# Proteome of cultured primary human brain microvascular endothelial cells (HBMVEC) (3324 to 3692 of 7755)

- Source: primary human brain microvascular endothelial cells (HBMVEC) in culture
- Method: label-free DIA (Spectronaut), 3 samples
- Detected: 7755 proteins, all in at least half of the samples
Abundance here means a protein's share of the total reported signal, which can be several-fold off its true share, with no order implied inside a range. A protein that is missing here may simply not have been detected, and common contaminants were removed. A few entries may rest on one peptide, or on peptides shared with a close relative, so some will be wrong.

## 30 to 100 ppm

| gene | name |
| --- | --- |
| AAR2 | Protein AAR2 homolog |
| AATF | Protein AATF |
| ABCF3 | ATP-binding cassette sub-family F member 3 |
| ABLIM1 | Actin-binding LIM protein 1 |
| ACOT1 | Acyl-coenzyme A thioesterase 1 |
| ACP2 | Lysosomal acid phosphatase |
| ADAM17 | Disintegrin and metalloproteinase domain-containing protein 17 |
| ADAM9 | Disintegrin and metalloproteinase domain-containing protein 9 |
| ADD3 | Gamma-adducin |
| AGAP3 | Arf-GAP with GTPase, ANK repeat and PH domain-containing protein 3 |
| AHCTF1 | Protein ELYS |
| AKR1C3 | Aldo-keto reductase family 1 member C3 |
| ALG8 | Dolichyl pyrophosphate Glc1Man9GlcNAc2 alpha-1,3-glucosyltransferase |
| ARAP1 | Arf-GAP with Rho-GAP domain, ANK repeat and PH domain-containing protein 1 |
| ARFGAP3 | ADP-ribosylation factor GTPase-activating protein 3 |
| ARFGEF1 | Brefeldin A-inhibited guanine nucleotide-exchange protein 1 |
| ARHGEF12 | Rho guanine nucleotide exchange factor 12 |
| ARHGEF15 | Rho guanine nucleotide exchange factor 15 |
| ARHGEF40 | Rho guanine nucleotide exchange factor 40 |
| ARMCX3 | Armadillo repeat-containing X-linked protein 3 |
| ARMH3 | Armadillo-like helical domain-containing protein 3 |
| ARVCF | Splicing regulator ARVCF |
| ATAD1 | Outer mitochondrial transmembrane helix translocase |
| ATAD3B | ATPase family AAA domain-containing protein 3B |
| ATG16L1 | Autophagy-related protein 16-1 |
| ATL2 | Atlastin-2 |
| ATXN7L3B | Ataxin-7-like protein 3B |
| AXDND1 | Axonemal dynein light chain domain-containing protein 1 |
| BCL10 | B-cell lymphoma/leukemia 10 |
| BCL7C | B-cell CLL/lymphoma 7 protein family member C |
| BDH2 | Dehydrogenase/reductase SDR family member 6 |
| BLOC1S1 | Biogenesis of lysosome-related organelles complex 1 subunit 1 |
| BNIP1 | Vesicle transport protein SEC20 |
| BNIP3 | BCL2/adenovirus E1B 19 kDa protein-interacting protein 3 |
| BOD1 | Biorientation of chromosomes in cell division protein 1 |
| BROX | BRO1 domain-containing protein BROX |
| C11orf54 | Ester hydrolase C11orf54 |
| C6orf120 | UPF0669 protein C6orf120 |
| CAMK2A | Calcium/calmodulin-dependent protein kinase type II subunit alpha |
| CBFB | Core-binding factor subunit beta |
| CCDC25 | Coiled-coil domain-containing protein 25 |
| CCDC86 | Coiled-coil domain-containing protein 86 |
| CCNY | Cyclin-Y |
| CD46 | Membrane cofactor protein |
| CD55 | Complement decay-accelerating factor |
| CDC42BPA | Serine/threonine-protein kinase MRCK alpha |
| CDCP1 | CUB domain-containing protein 1 |
| CDK4 | Cyclin-dependent kinase 4 |
| CDK7 | Cyclin-dependent kinase 7 |
| CDKN2AIP | CDKN2A-interacting protein |
| CEP55 | Centrosomal protein of 55 kDa |
| CGGBP1 | CGG triplet repeat-binding protein 1 |
| CHAC2 | Glutathione-specific gamma-glutamylcyclotransferase 2 |
| CHMP7 | Charged multivesicular body protein 7 |
| CHST14 | Carbohydrate sulfotransferase 14 |
| CKLF | Chemokine-like factor |
| CKS1B | Cyclin-dependent kinases regulatory subunit 1 |
| CLDN11 | Claudin-11 |
| CLPP | ATP-dependent Clp protease proteolytic subunit, mitochondrial |
| CMC1 | COX assembly mitochondrial protein homolog |
| COA3 | Cytochrome c oxidase assembly factor 3 homolog, mitochondrial |
| COMMD2 | COMM domain-containing protein 2 |
| COMMD4 | COMM domain-containing protein 4 |
| COPG2 | Coatomer subunit gamma-2 |
| COX17 | Cytochrome c oxidase copper chaperone |
| COX6A1 | Cytochrome c oxidase subunit 6A1, mitochondrial |
| CTCF | Transcriptional repressor CTCF |
| CUX1 | Homeobox protein cut-like 1 |
| CYTH1 | Cytohesin-1 |
| DCTD | Deoxycytidylate deaminase |
| DDX39A | ATP-dependent RNA helicase DDX39A |
| DDX41 | Probable ATP-dependent RNA helicase DDX41 |
| DDX51 | ATP-dependent RNA helicase DDX51 |
| DGKA | Diacylglycerol kinase alpha |
| DGKQ | Diacylglycerol kinase theta |
| DGKZ | Diacylglycerol kinase zeta |
| DHX38 | Pre-mRNA-splicing factor ATP-dependent RNA helicase PRP16 |
| DLGAP5 | Disks large-associated protein 5 |
| DMAC1 | Distal membrane-arm assembly complex protein 1 |
| DMAP1 | DNA methyltransferase 1-associated protein 1 |
| DNAJC19 | Mitochondrial import inner membrane translocase subunit TIM14 |
| DNAJC21 | DnaJ homolog subfamily C member 21 |
| DNPH1 | 5-hydroxymethyl-dUMP N-hydrolase |
| DUSP23 | Dual specificity protein phosphatase 23 |
| EDEM3 | ER degradation-enhancing alpha-mannosidase-like protein 3 |
| EEFSEC | Selenocysteine-specific elongation factor |
| EIPR1 | EARP and GARP complex-interacting protein 1 |
| ELAVL4 | ELAV-like protein 4 |
| ELOVL5 | Very long chain fatty acid elongase 5 |
| EPM2AIP1 | EPM2A-interacting protein 1 |
| EPS15 | Epidermal growth factor receptor substrate 15 |
| EXOC6 | Exocyst complex component 6 |
| EXOSC1 | Exosome complex component CSL4 |
| FAM120B | Constitutive coactivator of peroxisome proliferator-activated receptor gamma |
| FGD5 | FYVE, RhoGEF and PH domain-containing protein 5 |
| FKBP14 | Peptidyl-prolyl cis-trans isomerase FKBP14 |
| FLT1 | Vascular endothelial growth factor receptor 1 |
| FSTL1 | Follistatin-related protein 1 |
| FUT8 | Alpha-(1,6)-fucosyltransferase |
| FXN | Frataxin, mitochondrial |
| FYN | Tyrosine-protein kinase Fyn |
| FZD4 | Frizzled-4 |
| GBP2 | Guanylate-binding protein 2 |
| GEMIN2 | Gem-associated protein 2 |
| GGCX | Vitamin K-dependent gamma-carboxylase |
| GID8 | Glucose-induced degradation protein 8 homolog |
| GIMAP6 | GTPase IMAP family member 6 |
| GIT2 | ARF GTPase-activating protein GIT2 |
| GLCE | D-glucuronyl C5-epimerase |
| GMDS | GDP-mannose 4,6 dehydratase |
| GMFG | Glia maturation factor gamma |
| GNE | Bifunctional UDP-N-acetylglucosamine 2-epimerase/N-acetylmannosamine kinase |
| GOLGA1 | Golgin subfamily A member 1 |
| GOLM2 | Protein GOLM2 |
| GPHN | Gephyrin |
| GRID2 | Glutamate receptor ionotropic, delta-2 |
| GRK2 | Beta-adrenergic receptor kinase 1 |
| GSDME | Gasdermin-E |
| GTF3C5 | General transcription factor 3C polypeptide 5 |
| GYS1 | Glycogen [starch] synthase, muscle |
| HECTD3 | E3 ubiquitin-protein ligase HECTD3 |
| HHIP | Hedgehog-interacting protein |
| HIBCH | 3-hydroxyisobutyryl-CoA hydrolase, mitochondrial |
| HSD17B11 | Estradiol 17-beta-dehydrogenase 11 |
| HSP90AA4P | Putative heat shock protein HSP 90-alpha A4 |
| HSPBP1 | Hsp70-binding protein 1 |
| INTS13 | Integrator complex subunit 13 |
| IRAK4 | Interleukin-1 receptor-associated kinase 4 |
| IRF3 | Interferon regulatory factor 3 |
| ITGB2/ITGB7 | Integrin beta-2 |
| ITGB5 | Integrin beta-5 |
| JAGN1 | Protein jagunal homolog 1 |
| JCAD | Junctional cadherin 5-associated protein |
| JUN | Transcription factor Jun |
| KDSR | 3-ketodihydrosphingosine reductase |
| KIF11 | Kinesin-like protein KIF11 |
| KIF13A | Kinesin-like protein KIF13A |
| KIF13B | Kinesin-like protein KIF13B |
| KLHL5 | Kelch-like protein 5 |
| KNTC1 | Kinetochore-associated protein 1 |
| KPNA5 | Importin subunit alpha-6 |
| LAPTM5 | Lysosomal-associated transmembrane protein 5 |
| LEO1 | RNA polymerase-associated protein LEO1 |
| LGALS9B/LGALS9C | Galectin-9B |
| LRRC1 | Leucine-rich repeat-containing protein 1 |
| LSM1 | U6 snRNA-associated Sm-like protein LSm1 |
| LYRM7 | Complex III assembly factor LYRM7 |
| MAK16 | Protein MAK16 homolog |
| MAN1B1 | Endoplasmic reticulum mannosyl-oligosaccharide 1,2-alpha-mannosidase |
| MAOA | Amine oxidase [flavin-containing] A |
| MAPKBP1 | Mitogen-activated protein kinase-binding protein 1 |
| MED16 | Mediator of RNA polymerase II transcription subunit 16 |
| MED18 | Mediator of RNA polymerase II transcription subunit 18 |
| MEPCE | 7SK snRNA methylphosphate capping enzyme |
| MICOS13 | MICOS complex subunit MIC13 |
| MIER1 | Mesoderm induction early response protein 1 |
| MIPEP | Mitochondrial intermediate peptidase |
| MOCS2 | Molybdopterin synthase sulfur carrier subunit |
| MPP1 | 55 kDa erythrocyte membrane protein |
| MRM3 | rRNA methyltransferase 3, mitochondrial |
| MRPL17 | Large ribosomal subunit protein bL17m |
| MRPL27 | Large ribosomal subunit protein bL27m |
| MRPL28 | Large ribosomal subunit protein bL28m |
| MRPL34 | Large ribosomal subunit protein bL34m |
| MRPL47 | Large ribosomal subunit protein uL29m |
| MRPL53 | Large ribosomal subunit protein mL53 |
| MRPS15 | Small ribosomal subunit protein uS15m |
| MRPS28 | Small ribosomal subunit protein bS1m |
| MRPS35 | Small ribosomal subunit protein mS35 |
| MRPS9 | Small ribosomal subunit protein uS9m |
| MT-ND3 | NADH-ubiquinone oxidoreductase chain 3 |
| MTA1 | Metastasis-associated protein MTA1 |
| MTMR2 | Phosphatidylinositol-3,5-bisphosphate 3-phosphatase MTMR2 |
| MYL1 | Myosin light chain 1/3, skeletal muscle isoform |
| NAV1 | Neuron navigator 1 |
| NBR1 | Next to BRCA1 gene 1 protein |
| NCK2 | Cytoplasmic protein NCK2 |
| NCOA7 | Nuclear receptor coactivator 7 |
| NDE1 | Nuclear distribution protein nudE homolog 1 |
| NELFCD | Negative elongation factor C/D |
| NEMF | Ribosome quality control complex subunit NEMF |
| NF2 | Merlin |
| NFIC | Nuclear factor 1 C-type |
| NGDN | Neuroguidin |
| NIT1 | Deaminated glutathione amidase |
| NKRF | NF-kappa-B-repressing factor |
| NOB1 | RNA-binding protein NOB1 |
| NOC4L | Nucleolar complex protein 4 homolog |
| NOP16 | Nucleolar protein 16 |
| NOVA1 | RNA-binding protein Nova-1 |
| NSA2 | Ribosome biogenesis protein NSA2 homolog |
| NT5DC2 | 5'-nucleotidase domain-containing protein 2 |
| NTAN1 | Protein N-terminal asparagine amidohydrolase |
| NTMT1 | N-terminal Xaa-Pro-Lys N-methyltransferase 1 |
| NUDT10/NUDT11 | Diphosphoinositol polyphosphate phosphohydrolase 3-alpha |
| NUDT19 | Acyl-coenzyme A diphosphatase NUDT19 |
| NUDT4 | Diphosphoinositol polyphosphate phosphohydrolase 2 |
| NUMBL | Numb-like protein |
| OAS1 | 2'-5'-oligoadenylate synthase 1 |
| ORMDL1 | ORM1-like protein 1 |
| OSBPL11 | Oxysterol-binding protein-related protein 11 |
| OSBPL9 | Oxysterol-binding protein-related protein 9 |
| OTUD4 | OTU domain-containing protein 4 |
| OTULIN | Ubiquitin thioesterase otulin |
| OXSM | 3-oxoacyl-[acyl-carrier-protein] synthase, mitochondrial |
| PAK4 | Serine/threonine-protein kinase PAK 4 |
| PALS2 | Protein PALS2 |
| PARP12 | Protein mono-ADP-ribosyltransferase PARP12 |
| PBK | Lymphokine-activated killer T-cell-originated protein kinase |
| PCCA | Propionyl-CoA carboxylase alpha chain, mitochondrial |
| PDCD2 | Programmed cell death protein 2 |
| PDPK1 | 3-phosphoinositide-dependent protein kinase 1 |
| PDPR | Pyruvate dehydrogenase phosphatase regulatory subunit, mitochondrial |
| PELO | Protein pelota homolog |
| PHF10 | PHD finger protein 10 |
| PI4KA | Phosphatidylinositol 4-kinase alpha |
| PIGK | GPI-anchor transamidase |
| PITHD1 | PITH domain-containing protein 1 |
| PKIG | cAMP-dependent protein kinase inhibitor gamma |
| PKN3 | Serine/threonine-protein kinase N3 |
| POLR1E | DNA-directed RNA polymerase I subunit RPA49 |
| POLR1F | DNA-directed RNA polymerase I subunit RPA43 |
| POLR2A | DNA-directed RNA polymerase II subunit RPB1 |
| PPIF | Peptidyl-prolyl cis-trans isomerase F, mitochondrial |
| PPIL4 | Peptidyl-prolyl cis-trans isomerase-like 4 |
| PPIP5K2 | Inositol hexakisphosphate and diphosphoinositol-pentakisphosphate kinase 2 |
| PPP1R21 | Protein phosphatase 1 regulatory subunit 21 |
| PPWD1 | Peptidylprolyl isomerase domain and WD repeat-containing protein 1 |
| PRKAG1 | 5'-AMP-activated protein kinase subunit gamma-1 |
| PRRC1 | Protein PRRC1 |
| PRTFDC1 | Phosphoribosyltransferase domain-containing protein 1 |
| PSMB8 | Proteasome subunit beta type-8 |
| PSMG4 | Proteasome assembly chaperone 4 |
| PTGES2 | Prostaglandin E synthase 2 |
| PTP4A2 | Protein tyrosine phosphatase type IVA 2 |
| PUS1 | Pseudouridylate synthase 1 homolog |
| RAB43 | Ras-related protein Rab-43 |
| RAD21 | Double-strand-break repair protein rad21 homolog |
| RASA3 | Ras GTPase-activating protein 3 |
| RASAL2 | Ras GTPase-activating protein nGAP |
| RB1 | Retinoblastoma-associated protein |
| RBBP5 | Retinoblastoma-binding protein 5 |
| RBBP9 | Serine hydrolase RBBP9 |
| RBFOX2 | RNA binding protein fox-1 homolog 2 |
| RBM12B | RNA-binding protein 12B |
| RBM27 | RNA-binding protein 27 |
| RETSAT | All-trans-retinol 13,14-reductase |
| RFTN1 | Raftlin |
| RGS19 | Regulator of G-protein signaling 19 |
| RHOT1 | Mitochondrial Rho GTPase 1 |
| RIDA | 2-iminobutanoate/2-iminopropanoate deaminase |
| RILPL1 | RILP-like protein 1 |
| RIPK1 | Receptor-interacting serine/threonine-protein kinase 1 |
| RNF114 | E3 ubiquitin-protein ligase RNF114 |
| RNF126 | E3 ubiquitin-protein ligase RNF126 |
| RNF13 | E3 ubiquitin-protein ligase RNF13 |
| RNF214 | RING finger protein 214 |
| RNF40 | E3 ubiquitin-protein ligase BRE1B |
| RPA2 | Replication protein A 32 kDa subunit |
| RRAS2 | Ras-related protein R-Ras2 |
| RSRC2 | Arginine/serine-rich coiled-coil protein 2 |
| RWDD1 | RWD domain-containing protein 1 |
| SCD | Stearoyl-CoA desaturase |
| SEC14L2 | SEC14-like protein 2 |
| SENP3 | Sentrin-specific protease 3 |
| SEPTIN10 | Septin-10 |
| SGSH | N-sulphoglucosamine sulphohydrolase |
| SHOC2 | Leucine-rich repeat protein SHOC-2 |
| SHTN1 | Shootin-1 |
| SIGMAR1 | Sigma non-opioid intracellular receptor 1 |
| SLC20A1 | Sodium-dependent phosphate transporter 1 |
| SLC35E1 | Solute carrier family 35 member E1 |
| SLC35F6 | Solute carrier family 35 member F6 |
| SLC38A10 | Solute carrier family 38 member 10 |
| SLC39A1 | Zinc transporter ZIP1 |
| SLC44A1 | Choline transporter-like protein 1 |
| SMAD2 | Mothers against decapentaplegic homolog 2 |
| SMARCD2 | SWI/SNF-related matrix-associated actin-dependent regulator of chromatin subfamily D member 2 |
| SNF8 | Vacuolar-sorting protein SNF8 |
| SNX4 | Sorting nexin-4 |
| SNX7 | Sorting nexin-7 |
| SORBS3 | Vinexin |
| SPECC1L | Cytospin-A |
| SPOUT1 | 28S rRNA (uridine-N(3))-methyltransferase |
| STAG2 | Cohesin subunit SA-2 |
| STAT6 | Signal transducer and activator of transcription 6 |
| STK10 | Serine/threonine-protein kinase 10 |
| STK25 | Serine/threonine-protein kinase 25 |
| STRN4 | Striatin-4 |
| STX10 | Syntaxin-10 |
| STX16 | Syntaxin-16 |
| SUGP2 | SURP and G-patch domain-containing protein 2 |
| SUMF1 | Formylglycine-generating enzyme |
| SUN1 | SUN domain-containing protein 1 |
| SURF6 | Surfeit locus protein 6 |
| TAOK1 | Serine/threonine-protein kinase TAO1 |
| TBC1D2B | TBC1 domain family member 2B |
| TBC1D9B | TBC1 domain family member 9B |
| THOC3 | THO complex subunit 3 |
| TIMM8A | Mitochondrial import inner membrane translocase subunit Tim8 A |
| TINAGL1 | Tubulointerstitial nephritis antigen-like |
| TJAP1 | Tight junction-associated protein 1 |
| TLE4 | Transducin-like enhancer protein 4 |
| TM9SF1 | Transmembrane 9 superfamily member 1 |
| TMED3 | Transmembrane emp24 domain-containing protein 3 |
| TMEM11 | Transmembrane protein 11, mitochondrial |
| TMEM273 | Transmembrane protein 273 |
| TMEM69 | Transmembrane protein 69 |
| TMF1 | TATA element modulatory factor |
| TMX4 | Thioredoxin-related transmembrane protein 4 |
| TRADD | Tumor necrosis factor receptor type 1-associated DEATH domain protein |
| TRAF2 | TNF receptor-associated factor 2 |
| TRAM2 | Translocating chain-associated membrane protein 2 |
| TRAPPC12 | Trafficking protein particle complex subunit 12 |
| TRIP11 | Thyroid receptor-interacting protein 11 |
| TRIP4 | Activating signal cointegrator 1 |
| TRUB1 | Pseudouridylate synthase TRUB1 |
| TSC2 | Tuberin |
| TSSC4 | U5 small nuclear ribonucleoprotein TSSC4 |
| TTC27 | Tetratricopeptide repeat protein 27 |
| TTC5 | Tetratricopeptide repeat protein 5 |
| TTC9C | Tetratricopeptide repeat protein 9C |
| TXNDC15 | Thioredoxin domain-containing protein 15 |
| UEVLD | Ubiquitin-conjugating enzyme E2 variant 3 |
| UQCRH | Cytochrome b-c1 complex subunit 6, mitochondrial |
| URB1 | Nucleolar pre-ribosomal-associated protein 1 |
| UTP14A | U3 small nucleolar RNA-associated protein 14 homolog A |
| VAMP7 | Vesicle-associated membrane protein 7 |
| VAV2 | Guanine nucleotide exchange factor VAV2 |
| VPS33B | Vacuolar protein sorting-associated protein 33B |
| VPS35L | VPS35 endosomal protein-sorting factor-like |
| VPS36 | Vacuolar protein-sorting-associated protein 36 |
| VRK1 | Serine/threonine-protein kinase VRK1 |
| WASHC4 | WASH complex subunit 4 |
| WDR48 | WD repeat-containing protein 48 |
| WRNIP1 | ATPase WRNIP1 |
| WTAP | Pre-mRNA-splicing regulator WTAP |
| XPOT | Exportin-T |
| XXYLT1 | Xyloside xylosyltransferase 1 |
| YIF1B | Protein YIF1B |
| ZCCHC8 | Zinc finger CCHC domain-containing protein 8 |
| ZNF511 | Zinc finger protein 511 |
| ZNF512 | Zinc finger protein 512 |
| ZNF830 | Zinc finger protein 830 |

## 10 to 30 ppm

| gene | protein name |
| --- | --- |
| ANTXR2 | Anthrax toxin receptor 2 |
| ASAP1 | Arf-GAP with SH3 domain, ANK repeat and PH domain-containing protein 1 |
| ATP2C1 | Calcium-transporting ATPase type 2C member 1 |
| ATP6AP1 | V-type proton ATPase subunit S1 |
| BCAP29 | B-cell receptor-associated protein 29 |
| CDIPT | CDP-diacylglycerol--inositol 3-phosphatidyltransferase |
| CHRAC1 | Chromatin accessibility complex protein 1 |
| COPS5 | COP9 signalosome complex subunit 5 |
| CPSF3 | Cleavage and polyadenylation specificity factor subunit 3 |
| DNAJC11 | DnaJ homolog subfamily C member 11 |
| FAM241A | Uncharacterized protein FAM241A |
| FBXL18 | F-box/LRR-repeat protein 18 |
| KDM1A | Lysine-specific histone demethylase 1A |
| MIA2 | Melanoma inhibitory activity protein 2 |
| MMP1 | Interstitial collagenase |
| MRPL48 | Large ribosomal subunit protein mL48 |
| MZT2B | Mitotic-spindle organizing protein 2B |
| PCK2 | Phosphoenolpyruvate carboxykinase [GTP], mitochondrial |
| PDP1 | [Pyruvate dehydrogenase [acetyl-transferring]]-phosphatase 1, mitochondrial |
| PHGDH | D-3-phosphoglycerate dehydrogenase |
| PPP1R2 | Protein phosphatase inhibitor 2 |
| RBM6 | RNA-binding protein 6 |
| TARS2 | Threonine--tRNA ligase, mitochondrial |
| UBA7 | Ubiquitin-like modifier-activating enzyme 7 |
| UTP11 | Probable U3 small nucleolar RNA-associated protein 11 |